Rho guanine nucleotide exchange factor 10-like protein (ARHGEF10L), Homo sapiens [Q9HCE6]

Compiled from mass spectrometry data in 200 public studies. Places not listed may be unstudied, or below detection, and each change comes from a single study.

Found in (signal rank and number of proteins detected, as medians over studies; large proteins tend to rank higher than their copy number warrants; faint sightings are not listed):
- organotypic epidermis [no. 810 of 6700 (1 study)]
- head and neck squamous cell carcinoma tumor [no. 980 of 9200 (1 study)]
- WaGa cells (Homo sapiens with Merkel cell polyomavirus) [no. 1400 of 4200 (1 study)]
- kidney tubulointerstitium [no. 1800 of 6800 (1 study)]
- OPM-2 cells [no. 2100 of 8100 (1 study)]
- SW1463 cells [no. 2200 of 8600 (1 study)]
- pleura [no. 1800 of 5500 (1 study)]
- kidney cortex [no. 1900 of 6200 (1 study)]
- peripheral blood leukemia cells [no. 1800 of 5600 (1 study)]
- skin organoid epidermis [no. 2000 of 7100 (1 study)]
- colon organoids [no. 1800 of 5400 (2 studies, 890 to 2600)]
- colon goblet cells [no. 2100 of 6800 (1 study)]
- epidermis [no. 1200 of 2100 (2 studies)]
- exocrine pancreas [no. 2000 of 5800 (2 studies, 1000 to 3000)]
- urine [no. 1300 of 2100 (2 studies)]
- colorectal tumor [no. 2500 of 8000 (2 studies, 1700 to 3300)]
- sputum [no. 1300 of 2000 (1 study)]
- kidney tubules [no. 2000 of 5000 (1 study)]
- iPSC-derived macrophages [no. 2400 of 7200 (2 studies, 2100 to 2700)]
- LS180 cells [no. 3000 of 11000 (1 study)]
- C3A cells [no. 1700 of 3400 (1 study)]
- intestinal epithelial cell monolayers [no. 2100 of 5500 (1 study)]
- hepatocytes [no. 2000 of 4300 (6 studies, 1400 to 2600)]
- patient-derived tumoroids [no. 2400 of 6600 (1 study)]
- enteroids [no. 2400 of 6300 (1 study)]
- tear fluid [no. 1700 of 3200 (2 studies, 1600 to 1900)]
- NT2 cells [no. 2400 of 6100 (2 studies, 190 to 4700)]
- esophageal epithelium [no. 1600 of 2500 (1 study)]
- circulating osteoprogenitor cells [no. 1700 of 2900 (1 study)]
- liver spheroids [no. 2500 of 5900 (1 study)]
- liver [no. 2300 of 4900 (14 studies, middle half 1900 to 2700)]
- synovial membrane [no. 2800 of 7000 (1 study)]
- colon [no. 2200 of 4400 (3 studies, 1500 to 2300)]
- mammary xenograft tumor (Homo sapiens with Mus musculus) [no. 3000 of 8100 (1 study)]
- bronchial epithelial cells (Homo sapiens with Severe acute respiratory syndrome coronavirus 2) [no. 2400 of 5400 (1 study)]
- intestinal organoid monolayers (Homo sapiens with microbial community) [no. 2700 of 6300 (1 study)]
- stratum corneum [no. 2000 of 3500 (1 study)]
- monocyte-derived macrophages [no. 2400 of 5000 (4 studies, 2000 to 2900)]
- myocardium [no. 2600 of 6000 (1 study)]
- exocrine pancreas parenchyma [no. 2600 of 5900 (1 study)]
- transplanted colon organoids [no. 2400 of 4700 (1 study)]
- Caco-2 cells [no. 2600 of 5200 (1 study)]
- colorectal cancer organoids [no. 2900 of 6300 (2 studies, 2200 to 3500)]
- HepG2 cells [no. 3100 of 7200 (15 studies, middle half 2200 to 3200)]
- colon mucosa [no. 2500 of 4900 (1 study)]
- kidney [no. 2500 of 4500 (3 studies, 1700 to 2800)]
- colorectal adenoma [no. 2900 of 6300 (2 studies, 2800 to 3100)]
- white matter [no. 3100 of 6900 (1 study)]
- HepAD38 cells [no. 2500 of 4400 (1 study)]
- Huh7 cells (Homo sapiens with MERS coronavirus) [no. 3100 of 6900 (1 study)]
- skin [no. 2600 of 4500 (4 studies, 800 to 3400)]
- jejunal enteroids [no. 3200 of 6700 (1 study)]
- hepatocyte spheroids [no. 2400 of 3700 (1 study)]
- bronchial epithelial cells (Homo sapiens with Severe acute respiratory syndrome-related coronavirus) [no. 2900 of 5400 (1 study)]
- pancreas [no. 3200 of 6200 (3 studies, 2500 to 3800)]
- pancreatic tumor [no. 3600 of 8200 (2 studies, 3400 to 3900)]
- HCT116 cells [no. 3800 of 8700 (2 studies, 3200 to 4400)]
- esophagus [no. 3100 of 5900 (2 studies, 2200 to 4000)]
- epidermis of skin equivalent [no. 2400 of 3700 (1 study)]
- thoracic aorta [no. 3300 of 6800 (1 study)]
- iPSC-derived neuronal cells [no. 3600 of 7600 (1 study)]
- pancreatic neuroendocrine neoplasm [no. 3400 of 7000 (1 study)]
- Huh7 cells [no. 3900 of 9000 (4 studies, 2600 to 5200)]
- primary hepatocytes [no. 3000 of 5400 (2 studies, 2900 to 3100)]
- choroid plexus organoids [no. 3300 of 6300 (1 study)]
- DLD-1 cells [no. 3900 of 8900 (3 studies, 2400 to 5700)]
- skeletal muscle [no. 2900 of 4700 (3 studies, 2700 to 3000)]
- LS1034 cells [no. 3700 of 7900 (1 study)]
- pancreatic islets [no. 3200 of 5800 (2 studies, 3000 to 3500)]
- cerebellum [no. 2700 of 3900 (1 study)]
- KM12 cells [no. 3600 of 6700 (1 study)]
- BT-20 cells [no. 4000 of 8100 (1 study)]
- MDA-MB-231 cells [no. 3700 of 7000 (2 studies, 2900 to 4500)]
- iPSC-derived neurons [no. 4000 of 8100 (3 studies, 3600 to 4300)]
- Huh7 cells (Homo sapiens with SARS coronavirus) [no. 3600 of 6500 (1 study)]
- pancreatic stroma [no. 3300 of 5300 (1 study)]
- metastatic pancreatic ductal adenocarcinoma tumor [no. 3700 of 7000 (1 study)]
- MCF10A cells [no. 4100 of 8400 (2 studies, 3000 to 5200)]
- GP2d cells [no. 3700 of 6700 (1 study)]
- T47D cells [no. 3800 of 6900 (1 study)]
- MCF7 and T47D cells [no. 4000 of 7400 (1 study)]
- MAST109 cells [no. 4300 of 8700 (1 study)]
- MDA-MB-468 cells [no. 4300 of 8800 (2 studies, 4300 to 4400)]
- HFFF2 cells [no. 3800 of 6700 (1 study)]
- left atrium [no. 3400 of 5300 (1 study)]
- VL-17A cells [no. 3700 of 6100 (1 study)]
- urothelial cells (Homo sapiens with BK polyomavirus) [no. 4100 of 7500 (1 study)]
- jejunal enterocytes [no. 3700 of 6200 (1 study)]
- bronchial epithelial cells [no. 3500 of 5500 (1 study)]
- embryoid bodies [no. 4700 of 9500 (1 study)]
- induced neurons [no. 4200 of 7600 (3 studies, 2500 to 5000)]
- jejunal mucosa [no. 3900 of 6400 (1 study)]
- cultured adipocytes [no. 3700 of 6000 (1 study)]
- urothelial cells [no. 4200 of 7500 (1 study)]
- HFFF-TERT fibroblasts (Homo sapiens with Vaccinia virus) [no. 4200 of 7200 (1 study)]
- left ventricle [no. 3900 of 6100 (2 studies, 3400 to 4400)]
- HT-29 cells [no. 4800 of 9400 (2 studies, 4600 to 5100)]
- KCNR cells [no. 4700 of 8700 (1 study)]
- liver metastasis [no. 4200 of 7000 (1 study)]
- renal proximal tubular epithelial cells [no. 4400 of 7500 (1 study)]
- retinal pigment epithelium [no. 4300 of 7100 (1 study)]
- hTERT RPE-1 cells [no. 4300 of 7100 (1 study)]
- renal proximal tubular epithelial cells (Homo sapiens with BK polyomavirus) [no. 4400 of 7500 (1 study)]
- iPSC-derived retinal pigment epithelium [no. 4400 of 7600 (1 study)]
- fibroblasts (Homo sapiens with Murine respirovirus) [no. 4400 of 7300 (1 study)]
- MCF-7 cells [no. 4400 of 7100 (4 studies, 3200 to 5900)]
- fibroblasts [no. 4400 of 7300 (1 study)]
- HFFF2 cells (Homo sapiens with Human betaherpesvirus 5) [no. 4300 of 6800 (1 study)]
- SK-N-BE(2) cells [no. 4600 of 7600 (1 study)]
- prefrontal cortex [no. 4900 of 8500 (1 study)]
- kidney tubular epithelial cells [no. 5000 of 9200 (1 study)]
- Mast97 cells [no. 4900 of 8700 (1 study)]
- HPAC cells [no. 4200 of 6100 (1 study)]
- induced pluripotent stem cells [no. 4800 of 8000 (5 studies, 4500 to 6100)]
- KM12C cells [no. 4500 of 6800 (1 study)]
- AsPC-1 cells [no. 4500 of 6700 (1 study)]
- Hep3B2.1-7 cells [no. 4500 of 6600 (1 study)]
- breast tumor [no. 4600 of 6700 (1 study)]
- iPSC-derived dopaminergic neurons [no. 5200 of 8800 (1 study)]
- pericytes [no. 4500 of 6500 (1 study)]
- SK-MEL-28 cells [no. 5900 of 11000 (1 study)]
- MIA PaCa-2 cells [no. 5300 of 8600 (1 study)]
- medulloblastoma [no. 5200 of 8200 (1 study)]
- microglia [no. 4900 of 7200 (1 study)]
- medulloblastoma tumor [no. 5200 of 8300 (1 study)]
- SH-SY5Y cells [no. 5500 of 9000 (4 studies, 3800 to 6400)]
- iPSC-derived neural cells [no. 5300 of 8300 (1 study)]
- embryonic stem cells [no. 5600 of 9300 (2 studies, 5400 to 5800)]
- iPSC-derived astrocytes (Homo sapiens with JC polyomavirus) [no. 5100 of 7600 (1 study)]
- U2OS cells [no. 5300 of 8300 (2 studies, 4100 to 6600)]
- MV4-11 cells [no. 5400 of 8400 (2 studies, 4800 to 5900)]
- 1321N1 cells [no. 6100 of 11000 (1 study)]
- THP-1 macrophages (Homo sapiens with Vaccinia virus) [no. 5000 of 7200 (1 study)]
- HEK293 cells [no. 5600 of 8700 (2 studies, 4300 to 6800)]
- LP-1 cells [no. 5400 of 8100 (1 study)]
- iPSC-derived cardiomyocytes [no. 5700 of 8800 (2 studies, 4200 to 7200)]
- foreskin fibroblasts [no. 5800 of 9000 (1 study)]
- D283 Med cells [no. 6100 of 9600 (1 study)]
- TT cells [no. 5700 of 8100 (1 study)]

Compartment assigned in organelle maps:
- cytosol [NCI-H727 cells, SGBS preadipocytes, THP-1 cells]

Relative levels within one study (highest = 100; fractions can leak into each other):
- large intestine cancer cell lines 100, liver cancer cell lines 95, breast cancer cell lines 38, kidney cancer cell lines 36, down to esophagus cancer cell lines 21
- HCC70 cells 100, HCC1187 cells 57, MCF7 cells 41, HCC1937 cells 30, down to BT-549 cells 17
- HCC2157 cells 100, HCC1599 cells 57, HCC1937 cells 35, MDA-MB-468 cells 32, down to BT-549 cells 24
- hepatocytes 100, Kupffer cells 8, hepatic stellate cells 2
- PLC/PRF/5 cells 100, HepG2 cells 15, Hep3B cells 9, Huh7 cells 5, down to SNU-387 cells 1
- HepG2 cells 100, HEK293 cells 13, A549 cells 8, RKO cells 8, down to MCF7 cells 1

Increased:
- human 22Rv1 prostate cancer cells vs human RWPE-1 benign prostate epithelial cells | 22Rv1 prostate cancer cells vs benign RWPE-1 cells, both in MEM | 2.1× (n=3)
- primary normal human bronchial epithelial cells (NHBE) grown in culture | DZNep vs vehicle, mock-infected | 1.8× (n=6)
- primary normal human bronchial epithelial cells (NHBE) grown in culture | SARS-CoV infection vs mock, both vehicle-treated | 1.9× (n=6)
- primary normal human bronchial epithelial cells (NHBE) grown in culture | SARS-CoV-2 infection vs mock, both vehicle-treated | 2.9× (n=6)
- human neural stem cells differentiated in culture for 14 days vs human neural stem cells in culture | 14 days of differentiation (PBS) vs undifferentiated | 1.5× (n=3)
- human HT29 colorectal cancer cells | PHD2 and GSTP1 double knockout vs control | 1.7× (n=3)
- human Huh7 cells | 10 µM DUBTAC A1 (48 h) vs DMSO | 2× (n=3)
- human hiPSC-derived Ngn2-induced neurons vs human hiPSCs | Ngn2-induced neurons (18 days) vs hiPSCs | 4.8× (n=2)
- H9 human embryonic stem cells differentiating into induced neurons by NGN2 induction | day 4 vs day 0 of neuronal differentiation | 1.6× (n=2)
- H9 human embryonic stem cells differentiating into induced neurons by NGN2 induction | day 6 vs day 0 of neuronal differentiation | 2.2× (n=2)
- H9 human embryonic stem cells differentiating into induced neurons by NGN2 induction | day 8 vs day 0 of neuronal differentiation | 2.2× (n=2)
- H9 human embryonic stem cells differentiating into induced neurons by NGN2 induction | day 10 vs day 0 of neuronal differentiation | 2.6× (n=2)
- H9 human embryonic stem cells differentiating into induced neurons by NGN2 induction | day 12 vs day 0 of neuronal differentiation | 3.3× (n=2)
- human iPSC-derived cells carrying doxycycline-inducible NGN2, cultured feeder-free | day 7 of neuronal induction vs undifferentiated iPSCs | 5.9× (n=3)
- human iPSC-derived cells carrying doxycycline-inducible NGN2, cultured feeder-free | day 14 of neuronal induction vs undifferentiated iPSCs | 6× (n=3)
- human iPSC-derived cardiomyocytes | day 60 vs day 5 of maturation, cTnC D65A mutant | 3.5× (n=3)
- human KOLF2.1J iPSCs differentiated into neurons in culture | day 3 of neuronal differentiation vs undifferentiated iPSCs | 2.2× (n=5)
- human KOLF2.1J iPSCs differentiated into neurons in culture | day 7 of neuronal differentiation vs undifferentiated iPSCs | 4.1× (n=5)
- human KOLF2.1J iPSCs differentiated into neurons in culture | day 10 of neuronal differentiation vs undifferentiated iPSCs | 4.3× (n=5)
- human KOLF2.1J iPSCs differentiated into neurons in culture | day 14 of neuronal differentiation vs undifferentiated iPSCs | 4.5× (n=5); this study has 2 more such comparisons
- fresh-frozen tumour tissue from patients with liver or bile duct cancers | hepatocellular carcinoma vs intrahepatic cholangiocarcinoma on normal liver | 4.5× (n=6)
- human LUHMES cells differentiated towards neurons in culture | day 15 of differentiation vs day 0, wild type | 5.3× (n=3)
- laser-microdissected cells from formalin-fixed prostate tissue of a patient with signet ring cell carcinoma | signet ring carcinoma cells vs non-cancerous epithelial cells | 1.9× (n=3)
- human ReNcell neural stem cells differentiated into neurons | day 3 vs day 0 of neuronal induction, 2D culture | 2.7× (n=2)
- human ReNcell neural stem cells differentiated into neurons | day 8 vs day 0 of neuronal induction, 2D culture | 4× (n=2)
- human ReNcell neural stem cells differentiated into neurons | day 18 vs day 0 of neuronal induction, 2D culture | 3.7× (n=2)
- human ReNcell neural stem cells differentiated into neurons | day 3 vs day 0 of neuronal induction, 3D culture | 2.4× (n=2); this study has 2 more such comparisons
- human SH-SY5Y neuroblastoma cells | differentiation for 10 days vs undifferentiated, wild type | 1.7× (n=3)
- intact dorsal forebrain-enriched telencephalic organoids grown from human H9 embryonic stem cells | day 90 vs day 60 | 1.3× (n=3)
- PMA-differentiated human THP-1 macrophages | MVA infection with cytosine arabinoside (12 h) vs mock-infected (12 h) | 1.3× (n=2)
- PMA-differentiated human THP-1 macrophages | heat-inactivated MVA (12 h) vs mock-infected (12 h) | 1.3× (n=2)

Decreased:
- adrenal gland tissue from children | adrenocortical tumour vs normal adrenal tissue | 1.5× (n=32)
- cultured human cells | covalent PIN1 inhibitor CL41 vs DMSO | 1.4× (n=2)
- esophageal biopsies from humans | Barrett's esophagus vs normal esophagus | 1.6× (n=5)
- human Hep3B hepatoma cells with endogenous PNPLA3 (HiBiT-tagged) | PNPLA3-I148M vs wild-type PNPLA3 | 1.3× (n=8)
- day-12 induced neurons derived from human H9 embryonic stem cells | FAM134A/B/C, TEX264 and CCPG1 quintuple knockout vs wild type | 1.4× (n=3)
- day-12 induced neurons derived from human H9 embryonic stem cells | CCPG1 loss added to FAM134A/B/C and TEX264 quadruple knockout (quintuple vs quadruple knockout) | 1.4× (n=3)
- formalin-fixed paraffin-embedded liver tissue from patients with hepatocellular carcinoma | lymphocyte-rich hepatocellular carcinoma vs adjacent normal tissue | 1.7× (n=13)
- human MCF7 breast cancer cells | long-term estrogen-deprived (LTED) vs parental, both serum-starved and unstimulated | 6.4× (n=3)
- human MCF7 breast cancer cells | tamoxifen-resistant (TAMR) vs parental, both serum-starved and unstimulated | 12× (n=3)
- human MCF7 breast cancer cells | long-term estrogen-deprived (LTED) cells in their own estrogen-free medium vs parental cells in normal medium | 4.2× (n=3)
- human MCF7 breast cancer cells | long-term estrogen deprivation vs parental regular medium | 3.9× (n=3)
- formalin-fixed paraffin-embedded pancreas tissue from people | pancreatoblastoma vs normal | 1.6× (n=9)
- human induced pluripotent stem cell-derived retinal pigment epithelium monolayers | 12 h after enzymatic dissociation vs undissociated monolayer | 1.4× (n=3)
- human induced pluripotent stem cell-derived retinal pigment epithelium monolayers | 48 h after enzymatic dissociation vs undissociated monolayer | 1.6× (n=3)
- human U251 glioblastoma cells under continuous temozolomide treatment | temozolomide for 6 days vs untreated | 1.6× (n=5)
- tissue-engineered human veins | reconditioning with whole blood vs decellularized | 1.4× (n=15)

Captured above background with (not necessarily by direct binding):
- His-tag pull-downs from cultured human cells | His-VAPA pull-down vs His-GFP alone | 3.1× (n=4)

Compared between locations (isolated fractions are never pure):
- Homo sapiens | hepatic stellate cells vs hepatocytes | 53× lower (n=3)
- Homo sapiens | liver sinusoidal endothelial cells vs hepatocytes | quantified only in Hepatocytes (n=3)
- Homo sapiens | ductal organoids vs exocrine tissue | 5.7× lower (n=2)